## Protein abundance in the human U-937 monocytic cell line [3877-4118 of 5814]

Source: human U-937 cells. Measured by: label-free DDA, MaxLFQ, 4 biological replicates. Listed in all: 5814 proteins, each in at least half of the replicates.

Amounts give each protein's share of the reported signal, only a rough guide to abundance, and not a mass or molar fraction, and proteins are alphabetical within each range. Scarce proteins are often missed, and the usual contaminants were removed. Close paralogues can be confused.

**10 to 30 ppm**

ACADS
ACYP1
AGK
AGPAT3
AKT2
ALG5
ANAPC4
APIP
APP
ARFGAP3
ARID4B
ARIH2
ARL2BP
ASCC2
ATP2C1
ATP8B4
BCAP29
BCR
BECN1
BLTP3A
BRAP
BRD8
BRPF1
CACTIN
CAVIN1
CBLL1
CBS
CCDC97
CCNL1
CCS
CD46
CDC42BPA
CDK5RAP1
CDKAL1
CEBPB
CENPV
CEP131
CHMP6
CIR1
CIT
CLYBL
CNOT11
CNOT4
CNOT7
CNPY4
COG4
COG6
COG7
COMMD7
CRK
CSPP1
CXCR4
CYB5A
DDB2
DDHD2
DECR2
DENND1C
DNAJC21
DNTTIP1
DOCK7
DPAGT1
DPM3
DPP8
EARS2
ECD
ELP4
EMB
ERAL1
ERBIN
ERLEC1
F8A1
FBXO22
FCGRT
FIBP
FIS1
FOXJ3
FRY
GABARAPL2
GATD1
GCOM1
GEMIN2
GEMIN6
GEMIN8
GGA3
GINS1
GK/GK3
GLE1
GNAQ
GOLGA5
GRAMD4
HDAC6
HSP90AB4P
IFT27
IGF2BP1
INPP5B
INTS10
INTS11
IRAK3
JUNB
KATNA1
L2HGDH
LCMT1
LMAN2L
LRRC8D
LY75
LYRM7
MAEA
MAN2B2
MAP2K7
MARK3
MBD4
MECR
MED15
MED16
MED18
MED4
MEIS1
MFF
MIOS
MKKS
MMTAG2
MOSPD2
MPZL1
MRM3
MRPL10
MRPL20
MRPL23
MRPL28
MRPS11
MRPS14
MT-ND5
MTIF3
MTMR12
MTMR14
MYB
MYO1C
NACC1
NAF1
NCAPH2
NDUFA12
NDUFA2
NDUFA3
NDUFB3
NDUFB7
NDUFS4
NKTR
NSMCE3
NUDT8
ORC5
PBX2
PEX3
PIGG
PIP5K1A
PLAU
PNISR
POLR2D
POLR3B
POLR3C
POP7
PRXL2B
PSTPIP2
QNG1
QPCTL
R3HDM1
RABGAP1
RABGEF1
RAD51
RAMAC
RAP2C
RB1CC1
RDH14
RIMOC1
ROMO1
RSBN1
RSRC2
RUNX2
RUNX3
RYBP
S100A10
SCAP
SDF2
SEC61G
SELENOT
SEMA4D
SEPHS2
SETD2
SFXN4
SHCBP1
SIGLEC5
SLC25A19
SLC27A4
SLC2A3/SLC2A14
SLC39A3
SMAD2
SMN1
SNIP1
SNX18
SPATS2L
SPIN1
SRPK2
STAT6
STEEP1
STK11IP
TAF2
TAF5
TAF7
TBC1D24
TBC1D9B
TDP2
TFB1M
TGS1
TIGAR
TIMM17A
TIMM29
TIPIN
TMEM9
TOPBP1
TOR1B
TPRKB
TRABD
TRAPPC12
TRIAP1
TRIT1
TRPM2
TRUB1
TSEN2
TTC39C
TUT7
UBAC1
UBL7
UNC119B
URM1
USP25
VPS72
WIPI2
XPNPEP3
XRN1
YEATS4
ZNF106
ZNF146
ZNF24
ZWINT